Transthyretin (TTR) in Equus caballus [F6UL68]

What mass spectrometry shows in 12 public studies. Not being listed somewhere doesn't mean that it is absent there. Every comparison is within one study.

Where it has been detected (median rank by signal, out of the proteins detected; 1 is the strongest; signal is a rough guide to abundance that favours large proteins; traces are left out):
peritoneal fluid | #12 of 100 (1 study)
blood serum | #15 of 23 (1 study)
deep digital flexor tendon | #250 of 3900 (1 study)
common digital extensor tendon | #270 of 3800 (1 study)
superficial digital flexor tendon | #350 of 4600 (1 study)
uterine fluid | #110 of 360 (1 study)
synovial fluid | #150 of 420 (2 studies, 110 to 190)
articular cartilage | #410 of 3000 (1 study)
right atrium | #970 of 3900 (2 studies, 130 to 1800)
left atrium | #1000 of 3100 (3 studies, 130 to 2300)
endometrium | #930 of 2000 (1 study)
left ventricle | #1500 of 3600 (2 studies, 250 to 2700)
right ventricle | #2000 of 4600 (1 study)

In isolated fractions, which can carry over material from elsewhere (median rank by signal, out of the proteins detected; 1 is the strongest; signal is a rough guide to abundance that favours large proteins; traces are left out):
blood plasma, depleted of abundant proteins | #27 of 930 (1 study)